**Protein content of whole rat INS-1E insulinoma cells (rows 1–240 of 10114)**

INS-1E is a rat insulinoma cell line widely used as a model of pancreatic beta cells, which store insulin in secretory granules and release it in response to glucose. This page covers total lysates of unfractionated cells, which served as the reference for subcellular fractions. The parent study concerns how insulin mRNA is stabilised by readenylation of its poly(A) tail by TENT5 family poly(A) polymerases.

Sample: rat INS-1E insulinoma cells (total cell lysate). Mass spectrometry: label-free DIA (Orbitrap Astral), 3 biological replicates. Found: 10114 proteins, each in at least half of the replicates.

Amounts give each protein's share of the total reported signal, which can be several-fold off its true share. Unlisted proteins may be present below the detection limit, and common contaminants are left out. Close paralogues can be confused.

  Eef1a1 (Elongation factor 1-alpha 1) — 13000 ppm
  Ins1 (Insulin-1) — 13000 ppm
  Tubb3 (Tubulin beta-3 chain) — 13000 ppm
  ENSRNOG00000070725 (Tubulin alpha chain) — 11000 ppm
  Tubb4a (Tubulin beta chain) — 11000 ppm
  Gapdh (Glyceraldehyde-3-phosphate dehydrogenase) — 10000 ppm
  AABR07025010.1 (glyceraldehyde-3-phosphate dehydrogenase (phosphorylating)) — 10000 ppm
  Gapdh-ps1 (Glyceraldehyde-3-phosphate dehydrogenase, pseudogene 1) — 8400 ppm
  Eno1 (Alpha-enolase) — 8200 ppm
  Actbl2 (Actin, beta-like 2) — 8000 ppm
  Tuba4a (Tubulin alpha-4A chain) — 7900 ppm
  Eno2 (Gamma-enolase) — 7800 ppm
  Tuba1c (Tubulin alpha chain) — 7400 ppm
  Eef1a2 (Elongation factor 1-alpha 2) — 7300 ppm
  Eef1a1l1 (Eukaryotic translation elongation factor 1 alpha 1 like 1) — 7000 ppm
  Hsp90ab1 (Heat shock protein HSP 90-beta) — 6900 ppm
  Pkm (Pyruvate kinase PKM) — 6800 ppm
  Tubb5 (Tubulin beta-5 chain) — 6800 ppm
  Ppia (Peptidyl-prolyl cis-trans isomerase A) — 6300 ppm
  Slc25a4 (ADP/ATP translocase) — 6300 ppm
  Ywhae (14-3-3 protein epsilon) — 6300 ppm
  AABR07021573.2 (Uncharacterized protein) — 6100 ppm
  Hspa5 (Endoplasmic reticulum chaperone BiP) — 5400 ppm
  Pdia3 (Protein disulfide-isomerase A3) — 5000 ppm
  Actb (Actin, cytoplasmic 1) — 5000 ppm
  Hsp90b1 (Endoplasmin) — 4600 ppm
  Atp5f1b (ATP synthase subunit beta) — 4400 ppm
  Hsc70-ps1 (Heat shock cognate protein 70, pseudogene 1) — 4400 ppm
  Acly (ATP-citrate synthase) — 4300 ppm
  Aldoa (Fructose-bisphosphate aldolase) — 4200 ppm
  H1-1 (Histone H1.1) — 4200 ppm
  Hspa8 (Heat shock cognate 71 kDa protein) — 4100 ppm
  Hspa2 (Heat shock-related 70 kDa protein 2) — 3900 ppm
  Atp5f1a (ATP synthase F(1) complex subunit alpha, mitochondrial) — 3700 ppm
  LOC134480898 (Glyceraldehyde-3-phosphate dehydrogenase) — 3600 ppm
  LOC108352348 (Glyceraldehyde-3-phosphate dehydrogenase) — 3500 ppm
  Eef2 (Elongation factor 2) — 3400 ppm
  Eno1-ps20 (phosphopyruvate hydratase) — 3200 ppm
  Pgk1 (Phosphoglycerate kinase 1) — 3100 ppm
  Mdh1 (Malate dehydrogenase, cytoplasmic) — 3100 ppm
  Slc25a5 (ADP/ATP translocase 2) — 3100 ppm
  Mdh2 (Malate dehydrogenase, mitochondrial) — 3100 ppm
  Pfn1 (Profilin-1) — 3100 ppm
  Vdac1 (Non-selective voltage-gated ion channel VDAC1) — 3000 ppm
  Ywhaz (14-3-3 protein zeta/delta) — 2900 ppm
  Sytl4 (Synaptotagmin-like protein 4) — 2900 ppm
  H1f2 (H1.2 linker histone, cluster member) — 2900 ppm
  Rab14 (Ras-related protein Rab-14) — 2900 ppm
  Nme2 (Nucleoside diphosphate kinase B) — 2600 ppm
  Pdia6 (Protein disulfide-isomerase A6) — 2600 ppm
  Cfl1 (Cofilin-1) — 2500 ppm
  Ube2i (SUMO-conjugating enzyme UBC9) — 2500 ppm
  Rps16 (Small ribosomal subunit protein uS9) — 2500 ppm
  Arf5 (ADP-ribosylation factor 5) — 2400 ppm
  Hnrnpk (Heterogeneous nuclear ribonucleoprotein K) — 2400 ppm
  Rps13 (Small ribosomal subunit protein uS15) — 2300 ppm
  Hsp90aa1 (Heat shock protein HSP 90-alpha) — 2300 ppm
  Tut1 (Elongation factor 1-gamma) — 2200 ppm
  Rps20l3 (Small ribosomal subunit protein uS10) — 2100 ppm
  Calr (Calreticulin) — 2100 ppm
  Rpl18 (Large ribosomal subunit protein eL18) — 2000 ppm
  Ran (GTP-binding nuclear protein Ran) — 2000 ppm
  Vcp (Transitional endoplasmic reticulum ATPase) — 2000 ppm
  Prdx1l1 (Peroxiredoxin-1) — 1900 ppm
  Ywhag (14-3-3 protein gamma) — 1900 ppm
  Hmgb1 (High mobility group protein B1) — 1800 ppm
  Cltc (Clathrin heavy chain) — 1800 ppm
  Cpe (Carboxypeptidase E) — 1800 ppm
  Trap1 (Heat shock protein 75 kDa, mitochondrial) — 1800 ppm
  Prph (Peripherin) — 1700 ppm
  Rps25 (Small ribosomal subunit protein eS25) — 1700 ppm
  Dstn (Destrin) — 1700 ppm
  Fau (Small ribosomal subunit protein eS30) — 1700 ppm
  Scgn (Secretagogin) — 1700 ppm
  Arf1 (ADP-ribosylation factor 1) — 1700 ppm
  Gpi (Glucose-6-phosphate isomerase) — 1600 ppm
  Cdk1 (Cyclin-dependent kinase 1) — 1600 ppm
  Hnrnpa0 (Heterogeneous nuclear ribonucleoprotein A0) — 1600 ppm
  Eif4a2 (Eukaryotic initiation factor 4A-II) — 1600 ppm
  Atp5po (ATP synthase peripheral stalk subunit OSCP, mitochondrial) — 1600 ppm
  Stip1 (Stress-induced-phosphoprotein 1) — 1600 ppm
  Hspd1 (60 kDa heat shock protein, mitochondrial) — 1500 ppm
  Slc25a3 (Solute carrier family 25 member 3) — 1500 ppm
  Pcsk2 (Neuroendocrine convertase 2) — 1500 ppm
  Rpl31 (Large ribosomal subunit protein eL31) — 1500 ppm
  Uchl1 (Ubiquitin carboxyl-terminal hydrolase isozyme L1) — 1500 ppm
  Pgam1 (Phosphoglycerate mutase 1) — 1500 ppm
  Rps3a (Small ribosomal subunit protein eS1) — 1500 ppm
  Rpl14 (Large ribosomal subunit protein eL14) — 1500 ppm
  Aldoc (Fructose-bisphosphate aldolase C) — 1500 ppm
  Mt-co2 (Cytochrome c oxidase subunit 2) — 1500 ppm
  Rpl17 (Large ribosomal subunit protein uL22) — 1500 ppm
  Rps15a-ps9 (Small ribosomal subunit protein uS8) — 1500 ppm
  Rpl7 (Large ribosomal subunit protein uL30) — 1500 ppm
  Tubb6 (Tubulin beta chain) — 1400 ppm
  Rpl4 (Large ribosomal subunit protein uL4) — 1400 ppm
  Uba52 (Ubiquitin-ribosomal protein eL40 fusion protein) — 1400 ppm
  Rplp0 (Large ribosomal subunit protein uL10) — 1400 ppm
  Hspa9 (Stress-70 protein, mitochondrial) — 1400 ppm
  Lrrc59 (Leucine-rich repeat-containing protein 59) — 1400 ppm
  Hnrnpa1 (Heterogeneous nuclear ribonucleoprotein A1) — 1400 ppm
  Eno3 (Beta-enolase) — 1400 ppm
  Hnrnpa2b1 (Heterogeneous nuclear ribonucleoproteins A2/B1) — 1300 ppm
  Arhgdia (Rho GDP-dissociation inhibitor 1) — 1300 ppm
  Rps24 (Small ribosomal subunit protein eS24) — 1300 ppm
  Ganab (Glucosidase II alpha subunit) — 1300 ppm
  Rps9 (Small ribosomal subunit protein uS4) — 1300 ppm
  Hnrnph1 (Heterogeneous nuclear ribonucleoprotein H2) — 1300 ppm
  Rpl27 (Large ribosomal subunit protein eL27) — 1300 ppm
  Rps8 (Small ribosomal subunit protein eS8) — 1300 ppm
  P4hb (Protein disulfide-isomerase) — 1300 ppm
  Dpysl2 (Dihydropyrimidinase-related protein 2) — 1300 ppm
  LOC134480579 (Large ribosomal subunit protein eL21) — 1300 ppm
  Rpl13 (Large ribosomal subunit protein eL13) — 1300 ppm
  Sfpq (Splicing factor proline and glutamine rich) — 1300 ppm
  Hnrnpab (Heterogeneous nuclear ribonucleoprotein A/B) — 1300 ppm
  Gdi2 (Rab GDP dissociation inhibitor beta) — 1300 ppm
  Rpl23al1 (Large ribosomal subunit protein uL23) — 1300 ppm
  Rpl24 (Large ribosomal subunit protein eL24) — 1300 ppm
  Gdi1 (Rab GDP dissociation inhibitor alpha) — 1300 ppm
  Rpl12 (Large ribosomal subunit protein uL11) — 1200 ppm
  Tpi1 (Triosephosphate isomerase) — 1200 ppm
  Hnrnpd (Heterogeneous nuclear ribonucleoprotein D0) — 1200 ppm
  Vdac3 (Non-selective voltage-gated ion channel VDAC3) — 1200 ppm
  Rab1b (small monomeric GTPase) — 1200 ppm
  Got2 (Aspartate aminotransferase, mitochondrial) — 1200 ppm
  Rps3 (Small ribosomal subunit protein uS3) — 1200 ppm
  Rps6 (Small ribosomal subunit protein eS6) — 1200 ppm
  Tubb4b (Tubulin beta chain) — 1200 ppm
  Rps2-ps42 (Small ribosomal subunit protein uS5) — 1200 ppm
  Rps23 (Small ribosomal subunit protein uS12) — 1200 ppm
  Rps4x (Small ribosomal subunit protein eS4) — 1200 ppm
  Rps18 (Small ribosomal subunit protein uS13) — 1200 ppm
  Ddx5 (Probable ATP-dependent RNA helicase DDX5) — 1200 ppm
  Cap1 (Adenylyl cyclase-associated protein 1) — 1200 ppm
  Pcbp2 (Poly(rC) binding protein 2) — 1200 ppm
  Rpl22 (Large ribosomal subunit protein eL22) — 1200 ppm
  Gsto1 (Glutathione S-transferase omega-1) — 1200 ppm
  Gls (Glutaminase kidney isoform, mitochondrial) — 1100 ppm
  Zscan12 (Large ribosomal subunit protein eL8) — 1100 ppm
  Idh2 (Isocitrate dehydrogenase [NADP], mitochondrial) — 1100 ppm
  Rack1 (Small ribosomal subunit protein RACK1) — 1100 ppm
  Npm1 (Nucleophosmin) — 1100 ppm
  Eif4a1 (RNA helicase) — 1100 ppm
  Vdac2 (Non-selective voltage-gated ion channel VDAC2) — 1100 ppm
  Eif4a3 (Eukaryotic initiation factor 4A-III) — 1100 ppm
  Anxa6 (Annexin) — 1100 ppm
  Gcn1 (Stalled ribosome sensor GCN1) — 1100 ppm
  Gnao1 (Guanine nucleotide-binding protein G(o) subunit alpha) — 1100 ppm
  Rpl30 (Large ribosomal subunit protein eL30) — 1100 ppm
  A0ABK0LRD2 (Core Histone H2A/H2B/H3 domain-containing protein) — 1100 ppm
  Cct2 (T-complex protein 1 subunit beta) — 1100 ppm
  Wars1 (Tryptophan--tRNA ligase, cytoplasmic) — 1100 ppm
  Rpl23 (Large ribosomal subunit protein uL14) — 1100 ppm
  Rpl6 (Large ribosomal subunit protein eL6) — 1100 ppm
  Nedd8 (Ubiquitin-like protein NEDD8) — 1100 ppm
  Rab3a (Ras-related protein Rab-3A) — 1100 ppm
  Aco2 (Aconitate hydratase, mitochondrial) — 1100 ppm
  Rpl13l1 (Large ribosomal subunit protein eL13) — 1100 ppm
  Rps28 (Small ribosomal subunit protein eS28) — 1100 ppm
  Cs (Citrate synthase) — 1100 ppm
  Hnrnpu (Heterogeneous nuclear ribonucleoprotein U) — 1000 ppm
  ENSRNOG00000063280 (Small ribosomal subunit protein uS5 C-terminal domain-containing protein) — 1000 ppm
  Rps11 (Small ribosomal subunit protein uS17) — 1000 ppm
  Canx (Calnexin) — 1000 ppm
  Eif5a (Eukaryotic translation initiation factor 5A-1) — 1000 ppm
  H2ax (Histone H2A) — 1000 ppm
  Cycs (Cytochrome c, somatic) — 1000 ppm
  Hadh (Hydroxyacyl-coenzyme A dehydrogenase, mitochondrial) — 1000 ppm
  Rpsa (Small ribosomal subunit protein uS2) — 1000 ppm
  Fkbp2 (peptidylprolyl isomerase) — 1000 ppm
  Rtn3 (Reticulon-3) — 1000 ppm
  Hnrnpm (Heterogeneous nuclear ribonucleoprotein M) — 1000 ppm
  Ins2 (Insulin-2) — 1000 ppm
  Ddx39b (Spliceosome RNA helicase Ddx39b) — 990 ppm
  Ndufa4 (Cytochrome c oxidase subunit NDUFA4) — 990 ppm
  Rps10 (Small ribosomal subunit protein eS10) — 990 ppm
  Rpl10a (Large ribosomal subunit protein uL1) — 980 ppm
  Rps15a (Small ribosomal subunit protein uS8) — 980 ppm
  Rpl9 (Large ribosomal subunit protein uL6) — 970 ppm
  Rpl35 (Large ribosomal subunit protein uL29) — 970 ppm
  Pebp1 (Phosphatidylethanolamine-binding protein 1) — 950 ppm
  Ppp2r1a (Protein phosphatase 2 scaffold subunit A alpha) — 940 ppm
  Ranbp1 (RAN binding protein 1) — 940 ppm
  ENSRNOG00000067069 (60S ribosomal protein L7a) — 940 ppm
  Ncl (Nucleolin) — 940 ppm
  Pcbp3 (Poly(rC) binding protein 3) — 940 ppm
  Drg2 (Developmentally-regulated GTP-binding protein 2) — 930 ppm
  Rpl15l3 (Ribosomal protein L15) — 920 ppm
  Arg1 (Arginase-1) — 900 ppm
  Rpl11 (Large ribosomal subunit protein uL5) — 900 ppm
  Vwa5b2 (von Willebrand factor A domain containing 5B2) — 900 ppm
  Rpl26 (Ribosomal protein L26) — 890 ppm
  Camk2b (calcium/calmodulin-dependent protein kinase) — 890 ppm
  Gars1 (Glycine--tRNA ligase) — 880 ppm
  Uba1 (Ubiquitin-like modifier-activating enzyme 1) — 880 ppm
  Rpl27a (Large ribosomal subunit protein uL15) — 880 ppm
  Cct6a (Chaperonin containing TCP1 subunit 6A) — 880 ppm
  Rpl8 (Large ribosomal subunit protein uL2) — 880 ppm
  Rps19 (Small ribosomal subunit protein eS19) — 860 ppm
  Ppib (Peptidyl-prolyl cis-trans isomerase B) — 860 ppm
  Map1b (Microtubule-associated protein 1B) — 860 ppm
  Ptbp1 (Polypyrimidine tract-binding protein 1) — 850 ppm
  Rps14 (Small ribosomal subunit protein uS11) — 850 ppm
  Hspe1 (10 kDa heat shock protein, mitochondrial) — 850 ppm
  Fn1 (Fibronectin) — 840 ppm
  Cand1 (Cullin-associated NEDD8-dissociated protein 1) — 840 ppm
  Hyou1 (Hypoxia up-regulated protein 1) — 830 ppm
  Adss2 (Adenylosuccinate synthetase isozyme 2) — 830 ppm
  Nap1l1 (Nucleosome assembly protein 1-like 1) — 830 ppm
  Rpn1 (Dolichyl-diphosphooligosaccharide--protein glycosyltransferase subunit 1) — 820 ppm
  Rps7 (Small ribosomal subunit protein eS7) — 820 ppm
  Cct4 (T-complex protein 1 subunit delta) — 820 ppm
  Eef1b2 (Elongation factor 1-beta) — 810 ppm
  Phb2 (Prohibitin-2) — 810 ppm
  Srsf3 (Serine and arginine rich splicing factor 3) — 810 ppm
  Ctsd (Cathepsin D) — 800 ppm
  Rpl10-ps14 (Ribosomal protein L10, pseudogene 14) — 800 ppm
  Pdia4 (Protein disulfide-isomerase A4) — 800 ppm
  Stxbp1 (Syntaxin-binding protein 1) — 800 ppm
  Sec22b (Vesicle-trafficking protein SEC22b) — 800 ppm
  Crmp1 (Dihydropyrimidinase-related protein 1) — 800 ppm
  Cox4i1 (Cytochrome c oxidase subunit 4 isoform 1, mitochondrial) — 790 ppm
  Rpl3 (Large ribosomal subunit protein uL3) — 780 ppm
  Rpl34 (Large ribosomal subunit protein eL34) — 780 ppm
  Iqgap2 (IQ motif containing GTPase activating protein 2) — 780 ppm
  Rab7a (Ras-related protein Rab-7a) — 780 ppm
  Rps2 (Small ribosomal subunit protein uS5) — 780 ppm
  Cct3 (T-complex protein 1 subunit gamma) — 780 ppm
  Taf3 (ATP synthase F(1) complex subunit gamma, mitochondrial) — 770 ppm
  Rpl13a (Large ribosomal subunit protein uL13) — 770 ppm
  Fabp5 (Fatty acid-binding protein 5) — 760 ppm
  Rab1a (small monomeric GTPase) — 760 ppm
  Erp29 (Endoplasmic reticulum resident protein 29) — 750 ppm
  Prkar1a (cAMP-dependent protein kinase type I-alpha regulatory subunit) — 750 ppm
  Tkt (Transketolase) — 750 ppm
  Nono (Non-POU domain-containing octamer-binding protein) — 740 ppm
  Pabpc1 (Polyadenylate-binding protein 1) — 740 ppm
  Rpl18a (Large ribosomal subunit protein eL20) — 740 ppm
  Lman1 (Lectin, mannose-binding, 1) — 730 ppm

Insulin-1 ranks among the most abundant proteins, alongside elongation factor 1-alpha, tubulins and GAPDH, as expected for a cell line devoted to insulin production. Neuroendocrine features show up in gamma-enolase, beta-3 tubulin and the granule-docking protein granuphilin (Sytl4).